Title: MMGT1 (ER membrane protein complex subunit 5), Homo sapiens (entries 1 to 235 of 470)

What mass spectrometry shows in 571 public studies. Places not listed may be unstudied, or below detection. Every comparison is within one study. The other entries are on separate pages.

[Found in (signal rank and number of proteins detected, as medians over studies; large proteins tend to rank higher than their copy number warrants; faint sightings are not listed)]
• cardiac microtissue — rank 370 of 3300 (1 study)
• NUGC-4 cells — rank 610 of 2300 (1 study)
• induced hepatocytes — rank 1200 of 5900 (1 study)
• HCC1937 cells — rank 1100 of 4100 (1 study)
• MKN45 cells — rank 860 of 2400 (1 study)
• MDA-MB-415 cells — rank 1100 of 4000 (1 study)
• Ramos cells — rank 1500 of 6600 (3 studies, 1200 to 3600)
• bone marrow plasma cells — rank 1200 of 3900 (1 study)
• RCC4 cells — rank 1500 of 6300 (1 study)
• EBC-1 cells — rank 1600 of 7100 (1 study)
• jejunal enteroids — rank 1600 of 6700 (1 study)
• SK-N-BE(2)-C cells — rank 1400 of 4700 (1 study)
• diffuse intrinsic pontine glioma cells — rank 1100 of 2600 (1 study)
• temporal artery — rank 1300 of 4200 (1 study)
• A549-ACE2 cells (Homo sapiens with Severe acute respiratory syndrome-related coronavirus) — rank 1600 of 5700 (1 study)
• glioblastoma primary cells — rank 1300 of 3200 (1 study)
• jejunal mucosa — rank 1800 of 6400 (1 study)
• CuFi-5 cells — rank 1400 of 3700 (1 study)
• HUVEC-CS cells — rank 1900 of 5900 (1 study)
• pancreatic ductal adenocarcinoma xenograft (Homo sapiens with Mus musculus) — rank 1300 of 2800 (1 study)
• HFE145 cells — rank 1200 of 2400 (1 study)
• articular chondrocytes — rank 2100 of 7200 (1 study)
• cultured adipocytes — rank 1900 of 6000 (1 study)
• bronchial epithelial cells — rank 1700 of 4600 (2 studies, 1400 to 2000)
• PEO1 cells — rank 2000 of 6300 (1 study)
• bronchial epithelial cells (Homo sapiens with Severe acute respiratory syndrome coronavirus 2) — rank 1800 of 5400 (1 study)
• HFF-1 cells (Homo sapiens with Monkeypox virus) — rank 1400 of 3000 (1 study)
• NCI-H1975 cells — rank 2300 of 7900 (1 study)
• hepatic stellate cells — rank 2100 of 6400 (1 study)
• jejunal enterocytes — rank 2000 of 6200 (1 study)
• JHOC-5 cells — rank 2200 of 6900 (2 studies, 1900 to 2400)
• ERα-CALUX cells — rank 1800 of 4700 (1 study)
• HEK293T cells (Homo sapiens with Severe acute respiratory syndrome coronavirus 2) — rank 1900 of 5200 (1 study)
• HMEC-1 cells — rank 1500 of 3300 (1 study)
• OE33 cells — rank 2000 of 5500 (1 study)
• SK-N-BE(2) cells — rank 2200 of 6800 (2 studies, 1000 to 3400)
• medulloblastoma — rank 2400 of 8200 (1 study)
• Huh7 xenograft tumor (Homo sapiens with Mus musculus) — rank 1800 of 4400 (1 study)
• T-REx-293 cells — rank 2300 of 7100 (2 studies, 1700 to 2800)
• medulloblastoma tumor — rank 2500 of 8300 (1 study)
• A431 cells — rank 2400 of 7900 (3 studies, 1900 to 3000)
• LS174T cells — rank 2100 of 6000 (1 study)
• glioma stem cells — rank 2300 of 7000 (3 studies, 1900 to 2700)
• SU-DIPGXIII cells — rank 1400 of 2600 (1 study)
• fibroblasts — rank 1900 of 4700 (4 studies, 1400 to 2700)
• 1411H cells — rank 1300 of 2100 (1 study)
• HMy2.C1R cells — rank 2500 of 7700 (1 study)
• HT-1080 cells — rank 2000 of 5000 (3 studies, 1400 to 6200)
• bronchial epithelial cells (Homo sapiens with Severe acute respiratory syndrome-related coronavirus) — rank 2100 of 5400 (1 study)
• CaOV3 cells — rank 2100 of 5000 (1 study)
• Jurkat cells — rank 2500 of 7500 (7 studies, 1000 to 5600)
• placental villi (Homo sapiens with Zika virus) — rank 1700 of 3200 (1 study)
• bladder cancer cell lines — rank 2100 of 4900 (1 study)
• neutrophils — rank 2100 of 5000 (1 study)
• MV4-11 cells — rank 2500 of 7000 (4 studies, 820 to 3000)
• mature monocyte-derived dendritic cells — rank 1800 of 3800 (1 study)
• colorectal cancer organoids — rank 2400 of 6300 (2 studies, 1900 to 2900)
• HEK293 cells — rank 2500 of 6900 (33 studies, middle half 1600 to 3300)
• liver sinusoidal endothelial cells — rank 2500 of 6800 (1 study)
• HFF-1 cells — rank 2100 of 4700 (4 studies, 1200 to 5300)
• ES-2 cells — rank 2100 of 4800 (1 study)
• PC-3 cells — rank 2500 of 6900 (7 studies, 1500 to 5400)
• A549 cells (Homo sapiens with Severe acute respiratory syndrome coronavirus 2) — rank 2300 of 5500 (2 studies, 1600 to 3000)
• SW480 cells — rank 2700 of 7900 (5 studies, 2300 to 4600)
• glioblastoma stem cells — rank 1700 of 2900 (2 studies, 1500 to 1800)
• NIH:OVCAR-3 cells — rank 2200 of 4900 (1 study)
• HaCaT cells — rank 2800 of 8400 (3 studies, 1200 to 3700)
• myotubes — rank 2100 of 4800 (1 study)
• THP-1 macrophages — rank 2300 of 5500 (3 studies, 2100 to 2900)
• subcutaneous adipose tissue — rank 2000 of 3900 (1 study)
• iPSC-derived dopaminergic neurons — rank 2900 of 8800 (1 study)
• NCI-H23 cells — rank 2400 of 6100 (2 studies, 2300 to 2600)
• meningioma — rank 1500 of 2100 (1 study)
• MCF-7 cells — rank 2400 of 5900 (19 studies, middle half 1700 to 2700)
• AGS cells — rank 2300 of 5200 (2 studies, 2100 to 2500)
• exocrine pancreas — rank 2600 of 6700 (1 study)
• stratum corneum — rank 1900 of 3500 (1 study)
• CD4+ T cells — rank 2800 of 7700 (1 study)
• peripheral blood leukocytes — rank 2000 of 4100 (1 study)
• HMC3 cells — rank 2900 of 8100 (2 studies, 1100 to 4600)
• HBEC3-KT cells — rank 2200 of 4600 (1 study)
• prostate tumor orthograft (Homo sapiens with Mus musculus) — rank 1700 of 2700 (1 study)
• MCF10A cells — rank 2700 of 7300 (4 studies, 2400 to 4200)
• NCI-H2030 cells — rank 2400 of 5600 (2 studies, 1500 to 3300)
• H4 neuroglioma cells — rank 1900 of 3500 (1 study)
• adrenal gland — rank 2300 of 4900 (2 studies, 2100 to 2400)
• SQ20B cells — rank 1800 of 3200 (1 study)
• placental villi — rank 1800 of 3200 (1 study)
• A549 cells (Homo sapiens with Influenza A virus) — rank 2700 of 7100 (4 studies, 2200 to 4300)
• hESC-derived organoids — rank 2700 of 7200 (1 study)
• skin organoid epidermis — rank 2700 of 7100 (1 study)
• BLM cells — rank 2900 of 7700 (1 study)
• HT-29 cells — rank 3000 of 8300 (4 studies, 860 to 3300)
• BE(2)-C cells — rank 2800 of 7400 (1 study)
• BT-20 cells — rank 2500 of 6000 (2 studies, 1400 to 3700)
• T cells — rank 2000 of 3900 (2 studies, 690 to 3400)
• DLD-1 cells — rank 2900 of 7800 (4 studies, 2600 to 3600)
• RD cells — rank 2900 of 7700 (2 studies, 2400 to 3300)
• HPAF-II cells — rank 1900 of 3400 (2 studies, 1200 to 2700)
• AML cells — rank 2700 of 6600 (1 study)
• HSC-6 cells — rank 1900 of 3200 (1 study)
• HEK293T cells — rank 2500 of 5700 (27 studies, middle half 1700 to 3100)
• skin fibroblasts — rank 2400 of 5100 (4 studies, 2000 to 5800)
• keratinocytes — rank 2100 of 4000 (5 studies, 1200 to 2600)
• alveolar type 2 epithelial cells — rank 1700 of 2600 (1 study)
• SCC61 cells — rank 1900 of 3300 (1 study)
• HAP1 cells — rank 2800 of 7100 (8 studies, middle half 2300 to 4000)
• monocyte-derived mature dendritic cells — rank 2100 of 3900 (1 study)
• NCI-H660 cells — rank 3300 of 9500 (1 study)
• blood outgrowth endothelial cells — rank 3100 of 8300 (1 study)
• differentiated neural progenitor cells — rank 2600 of 5900 (1 study)
• RH36 cells — rank 2200 of 4300 (1 study)
• internal thoracic artery endothelial cells — rank 1900 of 3000 (1 study)
• QBI-293 cells — rank 2900 of 7000 (1 study)
• coronary artery endothelial cells — rank 1900 of 3100 (1 study)
• primary hepatocytes — rank 2500 of 5400 (2 studies, 2200 to 2800)
• OECM-1 cells — rank 2800 of 6700 (1 study)
• iPSC-derived cardiomyocytes — rank 2700 of 6000 (3 studies, 2100 to 3500)
• aortic endothelial cells — rank 3200 of 8600 (1 study)
• JSQ-3 cells — rank 2000 of 3300 (1 study)
• EGI-1 cells — rank 2600 of 5800 (1 study)
• SK-MEL-239 cells — rank 2400 of 4700 (1 study)
• hepatocytes — rank 2500 of 5100 (1 study)
• liver endothelial cells — rank 3200 of 8400 (1 study)
• HSMM-C3 cells — rank 2200 of 4100 (1 study)
• A549 cells — rank 2800 of 6400 (19 studies, middle half 2200 to 3200)
• brainstem organoids — rank 1900 of 3000 (1 study)
• T24 cells — rank 2600 of 5700 (3 studies, 1600 to 2700)
• LNCaP AI cells — rank 2900 of 6700 (1 study)
• monocyte-derived macrophages — rank 2600 of 5700 (6 studies, 1800 to 4200)
• SK-MEL-2 cells — rank 2800 of 6600 (1 study)
• left ventricle — rank 2900 of 6700 (2 studies, 2200 to 3500)
• kidney endothelial cells — rank 3200 of 8500 (1 study)
• IGROV1 cells — rank 2500 of 5200 (1 study)
• H4 cells — rank 2500 of 5100 (1 study)
• H441 cells — rank 3100 of 7600 (3 studies, 2100 to 3800)
• SF188 cells — rank 1900 of 2800 (1 study)
• SK-HEP-1 cells — rank 2100 of 3600 (1 study)
• OV231 cells — rank 3000 of 7200 (1 study)
• prostate cancer cells — rank 3300 of 8400 (2 studies, 2700 to 3800)
• tumor pericytes — rank 2700 of 5600 (1 study)
• cardiac endothelial cells — rank 3300 of 8400 (1 study)
• lung endothelial cells — rank 3300 of 8500 (1 study)
• KM12 cells — rank 3000 of 6700 (1 study)
• skin tumor — rank 2900 of 6500 (1 study)
• pancreatic duct-like organoids — rank 2400 of 4200 (1 study)
• brain endothelial cells — rank 3300 of 8500 (1 study)
• induced neurons — rank 3200 of 7600 (3 studies, 2700 to 3800)
• THP-1 cells (Homo sapiens with Mycobacterium marinum) — rank 2000 of 3100 (1 study)
• 293T cells — rank 2700 of 5400 (2 studies, 2200 to 3100)
• 293T cells (Homo sapiens with Severe acute respiratory syndrome coronavirus 2) — rank 3200 of 7600 (1 study)
• monocyte-derived mature dendritic cells (Homo sapiens with Human alphaherpesvirus 1) — rank 2300 of 3900 (1 study)
• CA1 region of hippocampus — rank 2700 of 5300 (1 study)
• A1847 cells — rank 2400 of 4400 (1 study)
• OE19 cells — rank 2100 of 3200 (1 study)
• THP-1 cells — rank 2800 of 5600 (4 studies, 2100 to 3400)
• embryonic stem cells — rank 3100 of 7100 (4 studies, 1400 to 3900)
• CD4+ CAR-T cells — rank 2600 of 5100 (1 study)
• induced pluripotent stem cells — rank 3300 of 7800 (11 studies, middle half 2100 to 3900)
• 2102Ep cells — rank 2100 of 3200 (1 study)
• OVSAHO cells — rank 2600 of 5000 (1 study)
• cardiac organoids — rank 3000 of 6600 (1 study)
• SNU-387 cells — rank 3000 of 6300 (2 studies, 2600 to 3300)
• PSN1 cells — rank 3500 of 8900 (1 study)
• pancreatic islets — rank 3100 of 6900 (1 study)
• glioblastoma cells — rank 3100 of 6900 (2 studies, 2100 to 4100)
• RPTEC/TERT1 cells — rank 2400 of 4000 (1 study)
• T47D cells — rank 3100 of 6900 (1 study)
• SCC-25 cells — rank 2100 of 3300 (1 study)
• ChiPS4 cells — rank 2300 of 3900 (1 study)
• HUVEC — rank 3300 of 7500 (4 studies, 2400 to 3700)
• lung tumor — rank 2700 of 5300 (2 studies, 2000 to 3400)
• 22Rv1 cells — rank 2800 of 5600 (6 studies, 1000 to 3400)
• mesenchymal stem cells — rank 2700 of 5100 (2 studies, 1300 to 4100)
• KURAMOCHI cells — rank 2700 of 5100 (1 study)
• occipital artery — rank 2500 of 4200 (1 study)
• C-28/I2 cells — rank 2300 of 3800 (1 study)
• hippocampus — rank 2600 of 4700 (2 studies, 2300 to 2900)
• HCT116 cells — rank 3100 of 6700 (17 studies, middle half 2700 to 4200)
• heart — rank 2500 of 4200 (1 study)
• A549 cells (Homo sapiens with Human adenovirus C serotype 5) — rank 2900 of 5600 (1 study)
• MDA-MB-231 cells — rank 2800 of 5400 (18 studies, middle half 2000 to 3300)
• HepG2 cells — rank 3300 of 7200 (12 studies, middle half 2600 to 3700)
• MO3.13 cells — rank 2200 of 3200 (1 study)
• RKO cells — rank 3300 of 7300 (3 studies, 3000 to 3700)
• bile duct — rank 2600 of 4600 (1 study)
• LGG275 astrocytoma cells — rank 2800 of 5300 (1 study)
• Huh7 cells (Homo sapiens with Severe acute respiratory syndrome coronavirus 2) — rank 3400 of 7600 (1 study)
• SK-MEL-28 cells — rank 3200 of 7000 (2 studies, 2200 to 4300)
• iPSC-derived macrophages — rank 2800 of 5300 (3 studies, 1900 to 4300)
• Expi293F cells — rank 2300 of 3400 (1 study)
• iPSC-derived midbrain dopaminergic neurons — rank 3200 of 6800 (2 studies, 2000 to 4400)
• bone marrow mesenchymal stem cells — rank 2500 of 4000 (1 study)
• GAMG cells — rank 3400 of 7400 (1 study)
• iPSC-derived endothelial cells — rank 3200 of 6700 (1 study)
• MUTZ-3 cells — rank 2500 of 4200 (1 study)
• astrocytes (Homo sapiens with Human immunodeficiency virus 1 with Severe acute respiratory syndrome coronavirus 2) — rank 2900 of 5600 (1 study)
• N/TERT-1 keratinocytes — rank 3300 of 6900 (1 study)
• U2OS cells — rank 3200 of 6600 (7 studies, 1500 to 5100)
• UM-UC-3 cells — rank 2800 of 5200 (1 study)
• MD55A3 cells — rank 3500 of 7700 (1 study)
• RERF-LC-KJ cells — rank 2300 of 3300 (1 study)
• foreskin fibroblasts — rank 2800 of 4900 (2 studies, 1200 to 4400)
• cultured cancer cells — rank 3600 of 8300 (1 study)
• bone marrow mesenchymal stromal cells — rank 2800 of 4800 (2 studies, 2300 to 3300)
• urothelial tumor cells — rank 2400 of 3700 (1 study)
• colorectal tumor — rank 4000 of 10000 (1 study)
• HFF-1 cells (Homo sapiens with Human betaherpesvirus 5) — rank 2800 of 5100 (1 study)
• enteroids — rank 3200 of 6300 (1 study)
• astrocytes (Homo sapiens with Severe acute respiratory syndrome coronavirus 2) — rank 3000 of 5600 (1 study)
• SH-SY5Y cells — rank 3500 of 7500 (9 studies, middle half 2700 to 4600)
• skeletal muscle myotubes — rank 2400 of 3600 (1 study)
• urinary bladder — rank 2700 of 4600 (1 study)
• umbilical vein endothelial cells — rank 3200 of 6200 (2 studies, 2800 to 3600)
• iPSC-derived cardiac cells — rank 3400 of 6800 (1 study)
• PeTa cells — rank 2500 of 3700 (1 study)
• Panc-1 cells — rank 3500 of 7200 (4 studies, 1600 to 4800)
• cervical squamous cell carcinoma cells — rank 3300 of 6300 (1 study)
• A549-ACE2 cells (Homo sapiens with Severe acute respiratory syndrome coronavirus 2) — rank 3100 of 5700 (3 studies, 1500 to 3700)
• A549-ACE2 cells — rank 3100 of 5700 (3 studies, 1600 to 3500)
• Huh7 cells — rank 3600 of 7500 (8 studies, middle half 3300 to 4300)
• peripheral blood leukemia cells — rank 3100 of 5500 (1 study)
• DU145 cells — rank 3300 of 6200 (2 studies, 2700 to 3800)
• liver — rank 2900 of 4700 (4 studies, 2500 to 3100)
• H1299 cells — rank 3600 of 7500 (2 studies, 2200 to 5100)
• granulosa cells — rank 2800 of 4600 (1 study)
• dermal microvascular endothelial cells — rank 3400 of 6700 (2 studies, 3200 to 3700)
• KM12L4a cells — rank 3100 of 5600 (1 study)
• prostate cancer organoids — rank 3500 of 7100 (1 study)
• monocyte-derived mature dendritic cells (Homo sapiens with Human alphaherpesvirus 2) — rank 2600 of 3900 (1 study)
• A375 cells — rank 3300 of 6200 (5 studies, 1700 to 4000)
• head and neck squamous cell carcinoma tumor — rank 4100 of 9200 (1 study)
• SK-MEL-147 cells — rank 3800 of 8000 (1 study)
• SKOV3-IP1 cells — rank 3400 of 6300 (1 study)
• brain — rank 3400 of 6300 (1 study)